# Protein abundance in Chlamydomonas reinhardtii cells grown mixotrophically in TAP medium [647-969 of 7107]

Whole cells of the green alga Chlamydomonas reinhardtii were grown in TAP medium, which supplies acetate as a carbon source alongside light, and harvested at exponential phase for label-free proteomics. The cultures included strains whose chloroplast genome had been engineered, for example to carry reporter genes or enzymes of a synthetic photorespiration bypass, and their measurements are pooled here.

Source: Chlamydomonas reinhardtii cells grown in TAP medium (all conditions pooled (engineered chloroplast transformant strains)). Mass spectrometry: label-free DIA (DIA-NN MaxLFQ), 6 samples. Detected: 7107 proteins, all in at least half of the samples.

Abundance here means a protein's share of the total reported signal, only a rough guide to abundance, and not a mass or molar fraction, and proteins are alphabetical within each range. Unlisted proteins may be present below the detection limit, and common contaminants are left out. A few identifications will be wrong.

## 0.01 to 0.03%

| gene name | accession | description |
| --- | --- | --- |
| 522875p | A0A2K3DM22 | Uncharacterized protein |
| atpE | P07891 | ATP synthase epsilon chain, chloroplastic |
| CHLRE_01g002400v5 | A0A2K3E4U8 | Fungal lipase-like domain-containing protein |
| CHLRE_01g004350v5 | A0A2K3E4X9 | BRO1 domain-containing protein |
| CHLRE_01g004900v5 | A0A2K3E4Y8 | DJ-1/PfpI domain-containing protein |
| CHLRE_01g004950v5 | A8JFZ4 | DJ-1/PfpI domain-containing protein |
| CHLRE_01g006950v5 | A8JCY4 | Fructose-bisphosphate aldolase |
| CHLRE_01g011000v5 | A8HP90 | Uncharacterized protein |
| CHLRE_01g011300v5 | A0A2K3E5K9 | Carboxypeptidase |
| CHLRE_01g014050v5 | A0A2K3E5M6 | C3H1-type domain-containing protein |
| CHLRE_01g023350v5 | A0A2K3E673 | Peptidase M3A/M3B catalytic domain-containing protein |
| CHLRE_01g026550v5 | A0A2K3E6E9 | T-complex protein 1 subunit eta |
| CHLRE_01g032700v5 | A8HQP1 | Uncharacterized protein |
| CHLRE_01g034000v5 | A0A2K3E702 | Importin N-terminal domain-containing protein |
| CHLRE_01g035350v5 | A0A2K3E708 | Enoyl-[acyl-carrier-protein] reductase, mitochondrial |
| CHLRE_01g045550v5 | A8HN02 | Sugar phosphate transporter domain-containing protein |
| CHLRE_01g047750v5 | A8HN50 | 60S ribosomal protein L18a |
| CHLRE_01g047800v5 | A8HN52 | Uncharacterized protein |
| CHLRE_01g048750v5 | A8HN88 | Pentacotripeptide-repeat region of PRORP domain-containing protein |
| CHLRE_01g050100v5 | A8HNC0 | diaminopimelate decarboxylase |
| CHLRE_01g051100v5 | A0A2K3E831 | SKI-interacting protein SKIP SNW domain-containing protein |
| CHLRE_01g055420v5 | A8JCR1 | Serine/threonine-protein phosphatase 2A 55 kDa regulatory subunit B |
| CHLRE_02g073850v5 | A8I9T6 | Uncharacterized protein |
| CHLRE_02g075700v5 | A8IA18 | Ribosomal protein L19 |
| CHLRE_02g077350v5 | A0A2K3E0A8 | Histidinol dehydrogenase, chloroplastic |
| CHLRE_02g077650v5 | A8IAA3 | Tyrosine specific protein phosphatases domain-containing protein |
| CHLRE_02g079300v5 | A8IAJ1 | Uncharacterized protein |
| CHLRE_02g079600v5 | A0A2K3E0H7 | phenylalanine--tRNA ligase |
| CHLRE_02g082250v5 | A8I826 | homoserine kinase |
| CHLRE_02g083550v5 | A0A2K3E0Q0 | FAD-binding domain-containing protein |
| CHLRE_02g084000v5 | A8I8A6 | Uncharacterized protein |
| CHLRE_02g086100v5 | A0A2K3E0Y4 | Uncharacterized protein |
| CHLRE_02g087150v5 | A0A2K3E125 | Uncharacterized protein |
| CHLRE_02g090050v5 | A0A2K3E167 | Uncharacterized protein |
| CHLRE_02g093450v5 | A8I9H5 | fructose-bisphosphate aldolase |
| CHLRE_02g093650v5 | A8I9I9 | Uncharacterized protein |
| CHLRE_02g095110v5 | A0A2K3E1R5 | Uncharacterized protein |
| CHLRE_02g095122v5 | A0A2K3E1T2 | peptidylprolyl isomerase |
| CHLRE_02g097400v5 | A8I297 | Eukaryotic translation initiation factor 5A |
| CHLRE_02g101950v5 | A0A2K3E2C0 | RRM domain-containing protein |
| CHLRE_02g103550v5 | A8I4H4 | Uncharacterized protein |
| CHLRE_02g107150v5 | A0A2K3E2Q4 | Uncharacterized protein |
| CHLRE_02g109550v5 | A0A2K3E2W1 | Homoserine dehydrogenase |
| CHLRE_02g112600v5 | A0A2K3E328 | CBS domain-containing protein |
| CHLRE_02g118250v5 | A0A2K3E3G7 | DM2 domain-containing protein |
| CHLRE_02g118500v5 | A8JGS8 | Coatomer subunit beta' |
| CHLRE_02g118850v5 | A8JGS4 | Uncharacterized protein |
| CHLRE_02g118900v5 | A0A2K3E3H5 | Metal-dependent protein hydrolase |
| CHLRE_02g142146v5 | A8JDK2 | NmrA-like domain-containing protein |
| CHLRE_02g143650v5 | A0A2K3E3Z3 | Uncharacterized protein |
| CHLRE_02g143667v5 | A0A2K3E4L0 | Plastid lipid-associated protein/fibrillin conserved domain-containing protein |
| CHLRE_02g144005v5 | A0A2K3E3X9 | Uncharacterized protein |
| CHLRE_02g147900v5 | A0A2K3E3L1 | Pyruvate kinase |
| CHLRE_03g144627v5 | A8J355 | plant cystathionine gamma-synthase |
| CHLRE_03g144967v5 | A0A2K3DV76 | AAA+ ATPase domain-containing protein |
| CHLRE_03g145507v5 | A8J311 | Uncharacterized protein |
| CHLRE_03g145647v5 | A0A2K3DVC5 | Methyl-accepting transducer domain-containing protein |
| CHLRE_03g146487v5 | A8J2W2 | Uncharacterized protein |
| CHLRE_03g151700v5 | A0A2K3DVQ8 | Saposin B-type domain-containing protein |
| CHLRE_03g154550v5 | A8J7M2 | Pyrroline-5-carboxylate reductase |
| CHLRE_03g158750v5 | A0A2K3DW82 | DEAD box RNA helicase |
| CHLRE_03g170800v5 | Q84X77 | CR027 protein |
| CHLRE_03g172300v5 | Q84X74 | CR057 protein |
| CHLRE_03g173000v5 | A0A2K3DX66 | Uncharacterized protein |
| CHLRE_03g177053v5 | A0A2K3DXH4 | TATA-binding protein interacting (TIP20) domain-containing protein |
| CHLRE_03g178150v5 | A8IDP6 | Calmodulin |
| CHLRE_03g180250v5 | A8IDE6 | inositol-3-phosphate synthase |
| CHLRE_03g181300v5 | A8JH48 | 3-phosphoshikimate 1-carboxyvinyltransferase |
| CHLRE_03g189300v5 | A8IRT4 | Plastid lipid-associated protein/fibrillin conserved domain-containing protein |
| CHLRE_03g189450v5 | A0A2K3DY86 | Nudix hydrolase domain-containing protein |
| CHLRE_03g193700v5 | A0A2K3DYK2 | AB hydrolase-1 domain-containing protein |
| CHLRE_03g193950v5 | A8IWK2 | Ferredoxin-thioredoxin reductase catalytic chain, chloroplastic |
| CHLRE_03g194350v5 | A0A2K3DYI3 | Proton pump-interactor 1 |
| CHLRE_03g197350v5 | A0A2K3DYR4 | Uncharacterized protein |
| CHLRE_03g197650v5 | A0A2K3DYR0 | Plastid lipid-associated protein/fibrillin conserved domain-containing protein |
| CHLRE_03g198850v5 | A8IXV0 | PsbP C-terminal domain-containing protein |
| CHLRE_03g199300v5 | A0A2K3DZH5 | Activator of Hsp90 ATPase AHSA1-like N-terminal domain-containing protein |
| CHLRE_03g202113v5 | A8JBQ5 | phosphoribosylaminoimidazolesuccinocarboxamide synthase |
| CHLRE_03g204950v5 | A0A2K3DZ41 | SAP domain-containing protein |
| CHLRE_03g208000v5 | A8IX19 | Single-stranded DNA binding protein Ssb-like OB fold domain-containing protein |
| CHLRE_04g214502v5 | A8J9S9 | UDP-glucose 4-epimerase |
| CHLRE_04g225400v5 | A0A2K3DUJ3 | Uncharacterized protein |
| CHLRE_04g229700v5 | A8ITF3 | UTP--glucose-1-phosphate uridylyltransferase |
| CHLRE_04g231026v5 | A0A2K3DUY9 | Chromo domain-containing protein |
| CHLRE_05g234637v5 | A8JE07 | Uncharacterized protein |
| CHLRE_05g235950v5 | A0A2K3DSS1 | Uncharacterized protein |
| CHLRE_05g238322v5 | A0A2K3DSZ3 | tryptophan--tRNA ligase |
| CHLRE_05g240300v5 | A0A2K3DT54 | Uncharacterized protein |
| CHLRE_05g243800v5 | A8I5A0 | Uncharacterized protein |
| CHLRE_05g246100v5 | A0A2K3DS88 | O-fucosyltransferase family protein |
| CHLRE_05g247400v5 | A0A2K3DS64 | Rhodanese domain-containing protein |
| CHLRE_05g247950v5 | A8I5S5 | Flagellar associated protein |
| CHLRE_06g249250v5 | A0A2K3DLU5 | Ribonucloprotein |
| CHLRE_06g251100v5 | A0A2K3DM01 | Glycylpeptide N-tetradecanoyltransferase |
| CHLRE_06g255400v5 | A0A2K3DMA3 | Uncharacterized protein |
| CHLRE_06g257950v5 | A0A2K3DMH6 | Aspartate aminotransferase |
| CHLRE_06g258700v5 | A0A2K3DMK8 | pyruvate carboxylase |
| CHLRE_06g258733v5 | A0A2K3DMI3 | 2-isopropylmalate synthase |
| CHLRE_06g262050v5 | A8HXA9 | Aldose 1-epimerase |
| CHLRE_06g264300v5 | A8HWZ8 | 30S ribosomal protein S15 |
| CHLRE_06g268750v5 | A0A2K3DN65 | Malic enzyme |
| CHLRE_06g271700v5 | A0A2K3DNF2 | Peptidase M20 dimerisation domain-containing protein |
| CHLRE_06g273300v5 | A0A2K3DNH7 | threonine--tRNA ligase |
| CHLRE_06g275650v5 | A8HVA6 | Uncharacterized protein |
| CHLRE_06g278117v5 | A0A2K3DNW2 | Haloacid dehalogenase |
| CHLRE_06g278185v5 | A8J914 | UDP-glucose 6-dehydrogenase |
| CHLRE_06g278238v5 | A8J8W7 | Small EDRK-rich factor-like N-terminal domain-containing protein |
| CHLRE_06g278239v5 | A0A2K3DP93 | RRM domain-containing protein |
| CHLRE_06g279150v5 | A8J1X8 | aspartate--tRNA ligase |
| CHLRE_06g279400v5 | A8J1Y2 | Carboxypeptidase |
| CHLRE_06g283400v5 | A0A2K3DPW2 | Sucrose phosphatase-like domain-containing protein |
| CHLRE_06g284700v5 | A0A2K3DPY9 | alanine transaminase |
| CHLRE_06g288700v5 | A8J2E9 | D-lactate dehydrogenase (cytochrome) |
| CHLRE_06g290100v5 | Q8S4W5 | Syntaxin 6 |
| CHLRE_06g292550v5 | Q9XGU3 | Serine/threonine-protein phosphatase |
| CHLRE_06g299650v5 | A8INX1 | ATP-dependent Clp protease proteolytic subunit |
| CHLRE_06g300550v5 | A0A2K3DQY7 | Uncharacterized protein |
| CHLRE_06g303300v5 | A8INE5 | Peptidyl-prolyl cis-trans isomerase CYP38-like PsbQ-like domain-containing protein |
| CHLRE_06g304350v5 | A8IN92 | Uncharacterized protein |
| CHLRE_06g306850v5 | A0A2K3DRJ8 | RNA helicase |
| CHLRE_06g307600v5 | A0A2K3DRG2 | Nucleosome assembly protein |
| CHLRE_06g308450v5 | A0A2K3DRH6 | Uncharacterized protein |
| CHLRE_06g308500v5 | A8IMN5 | Carbamoyl-phosphate synthase small subunit N-terminal domain-containing protein |
| CHLRE_06g311850v5 | A0A2K3DRP7 | Haloacid dehalogenase-like hydrolase |
| CHLRE_07g312300v5 | A8I5W8 | Uncharacterized protein |
| CHLRE_07g313700v5 | A0A2K3DII9 | glutamate--tRNA ligase |
| CHLRE_07g316000v5 | A8I6D1 | Uncharacterized protein |
| CHLRE_07g319300v5 | A0A2K3DIY0 | Pyruvate phosphate dikinase AMP/ATP-binding domain-containing protein |
| CHLRE_07g321850v5 | A0A2K3DJ31 | Activator of Hsp90 ATPase AHSA1-like N-terminal domain-containing protein |
| CHLRE_07g325746v5 | Q8GUQ9 | 60S ribosomal protein L38 |
| CHLRE_07g331750v5 | A8IGZ3 | Uncharacterized protein |
| CHLRE_07g332150v5 | A8IGW2 | Complex 1 LYR protein domain-containing protein |
| CHLRE_07g332450v5 | A8IGU4 | Thiamine pyrimidine synthase |
| CHLRE_07g333150v5 | A0A2K3DK07 | Uncharacterized protein |
| CHLRE_07g335700v5 | A0A2K3DK90 | Uncharacterized protein |
| CHLRE_07g336850v5 | A0A2K3DK97 | Macro domain-containing protein |
| CHLRE_07g339700v5 | A8ITJ3 | Uncharacterized protein |
| CHLRE_07g340200v5 | A8ITK6 | Uncharacterized protein |
| CHLRE_07g344950v5 | A8ITV3 | Chlorophyll a-b binding protein, chloroplastic |
| CHLRE_07g347250v5 | A0A2K3DL17 | Uncharacterized protein |
| CHLRE_07g348500v5 | A0A2K3DL30 | S1 motif domain-containing protein |
| CHLRE_07g350400v5 | A0A2K3DL91 | Peptidyl-prolyl cis-trans isomerase |
| CHLRE_07g350500v5 | A0A2K3DL88 | valine--tRNA ligase |
| CHLRE_07g352850v5 | A8IUC3 | Uncharacterized protein |
| CHLRE_07g355600v5 | A0A2K3DLM9 | Thioredoxin reductase |
| CHLRE_07g357900v5 | A0A2K3DLR9 | Calnexin |
| CHLRE_08g364700v5 | A0A2K3DGR7 | RRM domain-containing protein |
| CHLRE_08g364800v5 | A8J3Y6 | phosphoribosylformylglycinamidine synthase |
| CHLRE_08g365400v5 | A8J3Z3 | 50S ribosomal protein L31 |
| CHLRE_08g367300v5 | A0A2K3DGY3 | Uncharacterized protein |
| CHLRE_08g368950v5 | A8J463 | 3-dehydroquinate synthase |
| CHLRE_08g370650v5 | A0A2K3DH97 | 6-phosphogluconolactonase |
| CHLRE_08g371650v5 | A0A2K3DHB0 | Uncharacterized protein |
| CHLRE_08g372950v5 | A8JEV9 | 4-hydroxy-3-methylbut-2-enyl diphosphate reductase |
| CHLRE_08g376100v5 | A0A2K3DHQ7 | 3'(2'),5'-bisphosphate nucleotidase 1 |
| CHLRE_09g388500v5 | A0A2K3DDP1 | Rubisco LSMT substrate-binding domain-containing protein |
| CHLRE_09g391541v5 | A0A2K3DE66 | FCP1 homology domain-containing protein |
| CHLRE_09g391726v5 | A0A2K3DE74 | Uncharacterized protein |
| CHLRE_09g392655v5 | A0A2K3DEA8 | C2 NT-type domain-containing protein |
| CHLRE_09g393900v5 | A0A2K3DDB1 | GTP cyclohydrolase II |
| CHLRE_09g394102v5 | A0A2K3DEF1 | guanylate kinase |
| CHLRE_09g395250v5 | A0A2K3DD80 | Cilia- and flagella-associated protein 36 |
| CHLRE_09g396252v5 | A0A2K3DEK4 | Glutathione-disulfide reductase |
| CHLRE_09g396500v5 | A0A2K3DD66 | Sucrose phosphatase-like domain-containing protein |
| CHLRE_09g396650v5 | A8IZZ9 | Phosphate acetyltransferase |
| CHLRE_09g397660v5 | A0A2K3DER4 | Apple domain-containing protein |
| CHLRE_09g399073v5 | A0A2K3DCZ8 | SGNH hydrolase-type esterase domain-containing protein |
| CHLRE_09g401900v5 | A0A2K3DCR6 | VWFA domain-containing protein |
| CHLRE_09g402775v5 | A0A2K3DF66 | SPX domain-containing protein |
| CHLRE_09g405400v5 | A8J814 | Uncharacterized protein |
| CHLRE_09g405850v5 | Q6V9A8 | NADH:ubiquinone oxidoreductase 49 kD subunit |
| CHLRE_09g406050v5 | A0A2K3DF88 | CTP synthase |
| CHLRE_09g406600v5 | A8J7S1 | Uncharacterized protein |
| CHLRE_09g407600v5 | A0A2K3DFF7 | Thiaminase-2/PQQC domain-containing protein |
| CHLRE_09g409100v5 | A0A2K3DFI1 | Uroporphyrinogen-III synthase |
| CHLRE_09g409350v5 | A0A2K3DFI2 | Uncharacterized protein |
| CHLRE_09g415550v5 | A8J4Z4 | Uncharacterized protein |
| CHLRE_09g415800v5 | A0A2K3DG12 | MI domain-containing protein |
| CHLRE_09g417350v5 | A0A2K3DG47 | Macrocin O-methyltransferase |
| CHLRE_10g421850v5 | A8ICM2 | AD domain-containing protein |
| CHLRE_10g424450v5 | A8ICB0 | Uncharacterized protein |
| CHLRE_10g424900v5 | A0A2K3D9F8 | Fe2OG dioxygenase domain-containing protein |
| CHLRE_10g428050v5 | A0A2K3D9M9 | Uncharacterized protein |
| CHLRE_10g439550v5 | A0A2K3DAE3 | Oxidation resistance protein 1 |
| CHLRE_10g441400v5 | A0A2K3DAI9 | Nop domain-containing protein |
| CHLRE_10g442700v5 | A8II71 | RuvB-like helicase |
| CHLRE_10g444700v5 | A0A2K3DAR1 | 1,4-alpha-glucan branching enzyme |
| CHLRE_10g450400v5 | Q6V9B3 | NADH:ubiquinone oxidoreductase 24 kD subunit |
| CHLRE_10g455500v5 | A8I0F0 | Uncharacterized protein |
| CHLRE_10g456750v5 | A8I0K9 | glutathione dehydrogenase (ascorbate) |
| CHLRE_10g458500v5 | A0A2K3DBP3 | aspartate kinase |
| CHLRE_10g461250v5 | A8I175 | Vesicle-fusing ATPase |
| CHLRE_11g467550v5 | A0A2K3D822 | dihydroorotase |
| CHLRE_11g467578v5 | A0A2K3D7C4 | Ribosomal eL28/Mak16 domain-containing protein |
| CHLRE_11g467605v5 | A0A2K3D7E7 | F-box domain-containing protein |
| CHLRE_11g467630v5 | A0A2K3D7H8 | Amidase domain-containing protein |
| CHLRE_11g467668v5 | Q6UKY8 | NADH dehydrogenase [ubiquinone] 1 beta subcomplex subunit 9 |
| CHLRE_11g467755v5 | A0A2K3D7X2 | NAD(P)-binding domain-containing protein |
| CHLRE_11g468300v5 | A8JC30 | Uncharacterized protein |
| CHLRE_11g478100v5 | A8J728 | SnoaL-like domain-containing protein |
| CHLRE_11g481500v5 | A0A2K3D8R8 | imidazole glycerol-phosphate synthase |
| CHLRE_12g485800v5 | A8IL08 | AAA+ ATPase domain-containing protein |
| CHLRE_12g486050v5 | A0A2K3D2E9 | Uncharacterized protein |
| CHLRE_12g490000v5 | A0A2K3D261 | S1 motif domain-containing protein |
| CHLRE_12g490500v5 | A8ILP2 | Uncharacterized protein |
| CHLRE_12g493950v5 | A8JDP6 | Uncharacterized protein |
| CHLRE_12g494450v5 | A8JDN8 | 30S ribosomal protein S16, chloroplastic |
| CHLRE_12g496750v5 | Q6V9B1 | NADH:ubiquinone oxidoreductase subunit 8 |
| CHLRE_12g498500v5 | A0A2K3D3G2 | PDZ domain-containing protein |
| CHLRE_12g500950v5 | A8IJ60 | ATP-dependent Clp protease proteolytic subunit |
| CHLRE_12g503300v5 | A8IJJ8 | phosphoribosylaminoimidazole carboxylase |
| CHLRE_12g503350v5 | A8IJK0 | Plastid lipid-associated protein/fibrillin conserved domain-containing protein |
| CHLRE_12g505850v5 | A8IJY7 | 20 kDa chaperonin, chloroplastic |
| CHLRE_12g508750v5 | A8IKC8 | Chlorophyll a-b binding protein, chloroplastic |
| CHLRE_12g510800v5 | A8IKQ6 | Mg-protoporphyrin IX chelatase |
| CHLRE_12g517150v5 | A8J6A7 | Uncharacterized protein |
| CHLRE_12g520350v5 | A8J5Z8 | Aldehyde dehydrogenase domain-containing protein |
| CHLRE_12g522350v5 | A8J5U1 | tryptophan--tRNA ligase |
| CHLRE_12g522450v5 | A8J5T5 | Uncharacterized protein |
| CHLRE_12g523200v5 | A8J5R1 | Histone-binding protein RBBP4 N-terminal domain-containing protein |
| CHLRE_12g524400v5 | A0A2K3D4C8 | HP domain-containing protein |
| CHLRE_12g533800v5 | A8IVQ7 | Peptidyl-prolyl cis-trans isomerase |
| CHLRE_12g534700v5 | A0A2K3D521 | peptidylprolyl isomerase |
| CHLRE_12g534800v5 | A8IVM9 | Glycine cleavage system P protein |
| CHLRE_12g538100v5 | A8IVD4 | Uncharacterized protein |
| CHLRE_12g542300v5 | A0A2K3D6U6 | Uncharacterized protein |
| CHLRE_12g543100v5 | A0A2K3D6S5 | tRNA (adenine(58)-N(1))-methyltransferase non-catalytic subunit TRM6 |
| CHLRE_12g550400v5 | A8IYH1 | Uncharacterized protein |
| CHLRE_12g553100v5 | A0A2K3D603 | Enhancer of mRNA-decapping protein 4 C-terminal domain-containing protein |
| CHLRE_12g555550v5 | A0A2K3D5U6 | Gelsolin-like domain-containing protein |
| CHLRE_12g557800v5 | A8JGY0 | Programmed cell death protein 5 |
| CHLRE_12g558100v5 | A8JGX5 | Protein arginine N-methyltransferase domain-containing protein |
| CHLRE_12g558450v5 | A8JGX0 | spermidine synthase |
| CHLRE_13g563150v5 | A8HR93 | Uncharacterized protein |
| CHLRE_13g565450v5 | A0A2K3CZ88 | Adenylosuccinate lyase |
| CHLRE_13g565650v5 | A8HRQ4 | Uncharacterized protein |
| CHLRE_13g565850v5 | A0A2K3CZA0 | Coatomer subunit alpha |
| CHLRE_13g567800v5 | A8HS05 | Serine/threonine protein phosphatase 2A regulatory subunit |
| CHLRE_13g575900v5 | A0A2K3D001 | SERRATE/Ars2 C-terminal domain-containing protein |
| CHLRE_13g578150v5 | A0A2K3D0A3 | 4-hydroxy-4-methyl-2-oxoglutarate aldolase |
| CHLRE_13g578451v5 | A0A2K3D070 | leucine--tRNA ligase |
| CHLRE_13g584450v5 | A0A2K3D0L8 | Leucine-rich repeat-containing N-terminal plant-type domain-containing protein |
| CHLRE_13g584850v5 | A8HUC9 | Uncharacterized protein |
| CHLRE_13g585100v5 | A0A2K3D0P9 | VHS domain-containing protein |
| CHLRE_13g605650v5 | A8JAX9 | Aldehyde dehydrogenase domain-containing protein |
| CHLRE_14g608800v5 | A0A2K3CX48 | Chlorophyll b reductase |
| CHLRE_14g614900v5 | A0A2K3CXJ2 | glutamine--tRNA ligase |
| CHLRE_14g617900v5 | A8HNX3 | Uncharacterized protein |
| CHLRE_14g619166v5 | A0A2K3CXV1 | non-specific serine/threonine protein kinase |
| CHLRE_14g621751v5 | A0A2K3CY14 | UTP-monosaccharide-1-phosphate uridylyltransferase |
| CHLRE_14g623000v5 | A0A2K3CY49 | Uncharacterized protein |
| CHLRE_14g627850v5 | A0A2K3CYH1 | 4-hydroxy-tetrahydrodipicolinate reductase |
| CHLRE_14g628100v5 | A0A2K3CYH8 | RRM domain-containing protein |
| CHLRE_14g630859v5 | A0A2K3CYQ5 | 3-hydroxyisobutyrate dehydrogenase |
| CHLRE_15g635067v5 | A0A2K3CWD5 | PBP domain-containing protein |
| CHLRE_15g635650v5 | A0A0M5MUP5 | SAP domain-containing protein |
| CHLRE_15g636050v5 | A8JDW2 | TPM domain-containing protein |
| CHLRE_15g636800v5 | A0A2K3CWI8 | Glutathione S-transferase |
| CHLRE_15g639150v5 | A0A2K3CWR6 | Mitochondrial proton/calcium exchanger protein |
| CHLRE_15g641000v5 | A0A2K3CWV1 | RanBD1 domain-containing protein |
| CHLRE_15g641200v5 | A8JHJ5 | Mitochondrial substrate carrier protein |
| CHLRE_15g643600v5 | A0A2K3CWZ1 | SUF system FeS cluster assembly SufBD N-terminal domain-containing protein |
| CHLRE_16g650050v5 | A0A2K3CSR9 | Rhodanese domain-containing protein |
| CHLRE_16g651750v5 | A8J9F3 | isoleucine--tRNA ligase |
| CHLRE_16g655150v5 | A0A2K3CT48 | Uncharacterized protein |
| CHLRE_16g659900v5 | A8J8M4 | Uncharacterized protein |
| CHLRE_16g665364v5 | Q6V8K6 | Gliding motility related CaM kinase |
| CHLRE_16g673281v5 | A8J3C7 | Phytanoyl-CoA dioxygenase |
| CHLRE_16g674800v5 | A0A2K3CVH1 | Plastid lipid-associated protein/fibrillin conserved domain-containing protein |
| CHLRE_16g675637v5 | A8J3A8 | Small ubiquitin-related modifier |
| CHLRE_16g677450v5 | A0A2K3CVA1 | glucose-6-phosphate 1-epimerase |
| CHLRE_16g679500v5 | Q6V9A9 | NADH:ubiquinone oxidoreductase B8 subunit |
| CHLRE_16g683081v5 | A0A2K3CU22 | YchJ-like middle NTF2-like domain-containing protein |
| CHLRE_16g687200v5 | A0A2K3CUN4 | Uncharacterized protein |
| CHLRE_16g687300v5 | A0A2K3CUL8 | Uncharacterized protein |
| CHLRE_16g687350v5 | A0A2K3CUM5 | Acyl-coenzyme A oxidase |
| CHLRE_16g694850v5 | A0A2K3CSB8 | Arginine biosynthesis bifunctional protein ArgJ, chloroplastic |
| CHLRE_17g697350v5 | A0A2K3CNP4 | Pre-mRNA-splicing factor SPF27 |
| CHLRE_17g701700v5 | A8IQB8 | Uncharacterized protein |
| CHLRE_17g702200v5 | A0A2K3CP02 | Uncharacterized protein |
| CHLRE_17g711750v5 | A8JDH1 | Histone H2B |
| CHLRE_17g717800v5 | A0A2K3CQ27 | Nuclear pore protein |
| CHLRE_17g720450v5 | A0A2K3CQA7 | Uncharacterized protein |
| CHLRE_17g721300v5 | A8J6F2 | Uncharacterized protein |
| CHLRE_17g721500v5 | A0A2K3CQC6 | Starch synthase, chloroplastic/amyloplastic |
| CHLRE_17g722650v5 | A0A2K3CQF9 | Uncharacterized protein |
| CHLRE_17g723250v5 | A0A2K3CQG3 | Uncharacterized protein |
| CHLRE_17g726050v5 | A0A2K3CQM1 | Ubiquitin carboxyl-terminal hydrolase |
| CHLRE_17g727300v5 | A8J6R7 | NADH:flavin oxidoreductase/NADH oxidase N-terminal domain-containing protein |
| CHLRE_17g732300v5 | A0A2K3CR25 | Galactokinase |
| CHLRE_17g739550v5 | A8IR01 | Uncharacterized protein |
| CHLRE_17g742450v5 | A0A2K3CRT9 | glutathione transferase |
| CHLRE_17g745097v5 | A0A2K3CS22 | FAS1 domain-containing protein |
| CHLRE_17g746597v5 | A0A2K3CS35 | Carboxypeptidase |
| CHLRE_18g749447v5 | A0A2K3CNJ5 | ACT domain-containing protein |
| clpP | P42380 | ATP-dependent Clp protease proteolytic subunit |
| CRD1 | Q9LD46 | Magnesium-protoporphyrin IX monomethyl ester [oxidative] cyclase 1, chloroplastic |
| CTH1 | Q9AR22 | Magnesium-protoporphyrin IX monomethyl ester [oxidative] cyclase 2, chloroplastic |
| EIF5Bbp | D5LAU2 | eIF5Bbm |
| EIF6 | A8HUE0 | Eukaryotic translation initiation factor 6 |
| ERY2 | Q84U21 | Large ribosomal subunit protein uL22c |
| EZY9 | A2PZC0 | Zygote-specific Zys3 like protein |
| GATC | A0A2K3DGR2 | Glutamyl-tRNA(Gln) amidotransferase subunit C, chloroplastic/mitochondrial |
| Gclp1 | Q6S7R7 | Mitochondrial NADH:ubiquinone oxidoreductase 32 kDa subunit |
| GPX5 | O22448 | Glutathione peroxidase-like peroxiredoxin GPX5 |
| HemA | Q9FPR7 | Glutamyl-tRNA reductase |
| IDA4 | Q39604 | 28 kDa inner dynein arm light chain, axonemal |
| LhcI-7 | Q75VY4 | Chlorophyll a-b binding protein, chloroplastic |
| PDS | Q6J213 | Phytoene dehydrogenase |
| PHOT | Q8LPD9 | Phototropin |
| PORA | Q39617 | Protochlorophyllide reductase, chloroplastic |
| ppa1 | Q93Y52 | Soluble inorganic pyrophosphatase 1, chloroplastic |
| PSAE | P12352 | Photosystem I reaction center subunit IV, chloroplastic |
| RPS14 | P46295 | Small ribosomal subunit protein uS11 |
| RPS27 | P47903 | Small ribosomal subunit protein eS27 |
| S1 | Q70DX8 | Ribosomal protein S1 homologue |
| shmt | Q8W4V3 | Serine hydroxymethyltransferase |
| SPS1p | D5LAU0 | thermospermine synthase |
| SSNA1 | Q9XF62 | Microtubule nucleation factor SSNA1 |
| TLA1 | Q8L439 | Chlorophyll antenna size regulatory protein |
| TRXx | Q84XR9 | Thioredoxin x |
| UBCX | Q8VZX3 | Ubiquitin-conjugating enzyme E2 isoform |
| YPTC6 | Q39572 | Ras-related protein YPTC6 |